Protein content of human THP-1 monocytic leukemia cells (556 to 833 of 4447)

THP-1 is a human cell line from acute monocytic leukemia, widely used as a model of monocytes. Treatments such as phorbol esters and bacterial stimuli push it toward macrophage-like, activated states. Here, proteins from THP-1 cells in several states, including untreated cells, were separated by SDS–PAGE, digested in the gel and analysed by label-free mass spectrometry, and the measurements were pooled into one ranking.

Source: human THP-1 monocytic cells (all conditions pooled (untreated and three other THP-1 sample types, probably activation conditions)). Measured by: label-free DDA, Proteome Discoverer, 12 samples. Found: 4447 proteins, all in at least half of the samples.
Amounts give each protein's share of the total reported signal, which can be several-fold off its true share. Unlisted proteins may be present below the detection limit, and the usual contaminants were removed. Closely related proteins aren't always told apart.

556. ANP32B — 0.03%
557. ESD — 0.03%
558. UPF1 — 0.03%
559. MX2 — 0.03%
560. RAB14 — 0.03%
561. SMARCA5 — 0.03%
562. PSMB4 — 0.03%
563. ECH1 — 0.03%
564. PSMD13 — 0.03%
565. PSMB8 — 0.03%
566. RPL35A — 0.029%
567. HPCAL1 — 0.029%
568. PRMT1 — 0.029%
569. CAPNS1 — 0.029%
570. ADH5 — 0.029%
571. RAD23B — 0.029%
572. IPO7 — 0.029%
573. SRP14 — 0.029%
574. NUDT5 — 0.029%
575. APBB1IP — 0.029%
576. ITGAM — 0.029%
577. HNRNPDL — 0.029%
578. ATP5PB — 0.028%
579. SNRPA1 — 0.028%
580. CBX3 — 0.028%
581. ECI1 — 0.028%
582. DLD — 0.028%
583. SF3A1 — 0.028%
584. SERPINH1 — 0.028%
585. MAPRE1 — 0.028%
586. SNX2 — 0.028%
587. SERBP1 — 0.028%
588. LASP1 — 0.028%
589. PSMB9 — 0.028%
590. RPL32 — 0.028%
591. PYGB — 0.028%
592. ITGB1 — 0.028%
593. DDX6 — 0.028%
594. PSMD1 — 0.028%
595. SSBP1 — 0.028%
596. FBL — 0.027%
597. TRAP1 — 0.027%
598. HK1 — 0.027%
599. MAT2A — 0.027%
600. GMPS — 0.027%
601. PSMD6 — 0.027%
602. MTCH2 — 0.027%
603. PSMC3 — 0.027%
604. CORO7 — 0.027%
605. EIF2S3 — 0.027%
606. EIF3L — 0.027%
607. NSUN2 — 0.027%
608. HLA-A — 0.027%
609. FEN1 — 0.027%
610. SARS1 — 0.027%
611. CDK1 — 0.027%
612. GNS — 0.026%
613. PSMC5 — 0.026%
614. PRPF19 — 0.026%
615. RANBP1 — 0.026%
616. GAA — 0.026%
617. CSK — 0.026%
618. NOP56 — 0.026%
619. ADAR — 0.026%
620. COX5B — 0.026%
621. PSMC6 — 0.026%
622. EIF3B — 0.026%
623. RO60 — 0.026%
624. IMPDH2 — 0.026%
625. ETHE1 — 0.026%
626. RPS27 — 0.026%
627. ACSL4 — 0.026%
628. TBL3 — 0.026%
629. FDPS — 0.026%
630. DBNL — 0.025%
631. NAXE — 0.025%
632. ANP32E — 0.025%
633. FUS — 0.025%
634. ARHGEF2 — 0.025%
635. CDC37 — 0.025%
636. UGP2 — 0.025%
637. RTCB — 0.025%
638. API5 — 0.025%
639. AKR7A2 — 0.025%
640. COLGALT1 — 0.025%
641. RPL31 — 0.025%
642. MAPK1 — 0.025%
643. CNDP2 — 0.025%
644. CPNE1 — 0.025%
645. ITGAX — 0.025%
646. TOR1AIP1 — 0.025%
647. PDHB — 0.025%
648. XRN2 — 0.025%
649. ATP5MG — 0.024%
650. HNRNPUL2 — 0.024%
651. NCKAP1L — 0.024%
652. TAPBP — 0.024%
653. CNN2 — 0.024%
654. NAA15 — 0.024%
655. LMNB2 — 0.024%
656. GTF2I — 0.024%
657. TRIM25 — 0.024%
658. PSMD8 — 0.024%
659. RPL38 — 0.024%
660. SEC22B — 0.024%
661. PSMC4 — 0.024%
662. TPD52L2 — 0.024%
663. PLD3 — 0.024%
664. MYO1G — 0.024%
665. SNRPE — 0.024%
666. DOCK2 — 0.024%
667. HSPA1B — 0.023%
668. AP1G1 — 0.023%
669. NRDC — 0.023%
670. TXNRD1 — 0.023%
671. SRSF2 — 0.023%
672. RPL9 — 0.023%
673. TMPO — 0.023%
674. YWHAQ — 0.023%
675. AP1B1 — 0.023%
676. CPNE2 — 0.023%
677. SCARB2 — 0.023%
678. ALAD — 0.023%
679. HSD17B11 — 0.023%
680. SEPTIN11 — 0.023%
681. SERPINB1 — 0.023%
682. STK10 — 0.023%
683. DDX1 — 0.023%
684. CBR1 — 0.022%
685. HNRNPUL1 — 0.022%
686. ME2 — 0.022%
687. SACM1L — 0.022%
688. RSL1D1 — 0.022%
689. SOD1 — 0.022%
690. CAMK1 — 0.022%
691. SLC25A11 — 0.022%
692. CDK6 — 0.022%
693. PSPC1 — 0.022%
694. PUF60 — 0.022%
695. ATP5MF — 0.022%
696. ACSL1 — 0.022%
697. BCAP31 — 0.022%
698. SLC25A24 — 0.022%
699. NUTF2 — 0.022%
700. LYPLA1 — 0.022%
701. LONP1 — 0.022%
702. AIMP1 — 0.022%
703. ARHGDIA — 0.022%
704. NIBAN1 — 0.022%
705. ATG7 — 0.022%
706. CTSC — 0.022%
707. SCIN — 0.022%
708. DCTN2 — 0.022%
709. IFIT1 — 0.022%
710. ETF1 — 0.022%
711. YWHAH — 0.021%
712. SNRPD2 — 0.021%
713. LAMP2 — 0.021%
714. EHD1 — 0.021%
715. FLII — 0.021%
716. IMPA1 — 0.021%
717. POTEJ — 0.021%
718. SYK — 0.021%
719. MX1 — 0.021%
720. AP3B1 — 0.021%
721. ERLIN2 — 0.021%
722. IGF2BP2 — 0.021%
723. HNRNPH3 — 0.021%
724. HNRNPF — 0.021%
725. RBM14 — 0.021%
726. SUPT16H — 0.021%
727. PLCG2 — 0.021%
728. EIF4E — 0.021%
729. SERPINB8 — 0.021%
730. TXNDC12 — 0.021%
731. TWF2 — 0.021%
732. TMEM33 — 0.021%
733. RSU1 — 0.021%
734. PSMD12 — 0.021%
735. SRM — 0.021%
736. ALOX5AP — 0.021%
737. APEH — 0.021%
738. HINT1 — 0.021%
739. XPO7 — 0.02%
740. PRDX4 — 0.02%
741. CBL — 0.02%
742. ATP6V0D1 — 0.02%
743. IDH3A — 0.02%
744. NDUFS1 — 0.02%
745. MTA2 — 0.02%
746. SPCS2 — 0.02%
747. PRKAR2A — 0.02%
748. PCNA — 0.02%
749. SH3BP1 — 0.02%
750. PAPSS1 — 0.02%
751. PAFAH1B2 — 0.02%
752. EIF3M — 0.02%
753. CPT2 — 0.02%
754. SAE1 — 0.02%
755. CTSB — 0.02%
756. GOT2 — 0.02%
757. COX4I1 — 0.02%
758. KIF5B — 0.02%
759. AIFM1 — 0.02%
760. RHOG — 0.02%
761. SDHA — 0.02%
762. SCCPDH — 0.02%
763. RAP1GDS1 — 0.02%
764. IFI16 — 0.02%
765. RECQL — 0.02%
766. SNRNP200 — 0.02%
767. GSTM1 — 0.02%
768. ACP3 — 0.02%
769. PPIF — 0.02%
770. ILK — 0.02%
771. DLST — 0.02%
772. PDHA1 — 0.019%
773. TSG101 — 0.019%
774. NAGK — 0.019%
775. HEXA — 0.019%
776. SRSF9 — 0.019%
777. ABHD14B — 0.019%
778. TECR — 0.019%
779. BUB3 — 0.019%
780. DCPS — 0.019%
781. TMT1B — 0.019%
782. PDLIM7 — 0.019%
783. DTYMK — 0.019%
784. KCNAB2 — 0.019%
785. ASS1 — 0.019%
786. SAR1A — 0.019%
787. UQCRB — 0.019%
788. PTK2B — 0.019%
789. SULT1A1 — 0.019%
790. ATP6V1E1 — 0.019%
791. DDX18 — 0.019%
792. USO1 — 0.019%
793. DEK — 0.019%
794. COPE — 0.019%
795. ICAM1 — 0.019%
796. PPP1R7 — 0.019%
797. PPA2 — 0.019%
798. NUDT21 — 0.019%
799. PPP2R2A — 0.019%
800. TTLL12 — 0.019%
801. ATP1B3 — 0.019%
802. GALK1 — 0.019%
803. XPNPEP1 — 0.019%
804. SRPRB — 0.019%
805. MMP14 — 0.019%
806. ABCE1 — 0.019%
807. TMX1 — 0.019%
808. PSMD7 — 0.019%
809. SRRT — 0.019%
810. CHMP5 — 0.019%
811. MLEC — 0.019%
812. CDC42 — 0.018%
813. DLAT — 0.018%
814. GNPDA1 — 0.018%
815. TNPO1 — 0.018%
816. AKR1B1 — 0.018%
817. AP3D1 — 0.018%
818. GSS — 0.018%
819. TYMP — 0.018%
820. SEPTIN2 — 0.018%
821. SNRPA — 0.018%
822. ALYREF — 0.018%
823. H1-10 — 0.018%
824. AFG3L2 — 0.018%
825. SMC3 — 0.018%
826. BLVRA — 0.018%
827. HDLBP — 0.018%
828. DDT — 0.018%
829. UBE2I — 0.018%
830. AHNAK — 0.018%
831. MAP1S — 0.018%
832. MAGOH — 0.018%
833. SEC63 — 0.018%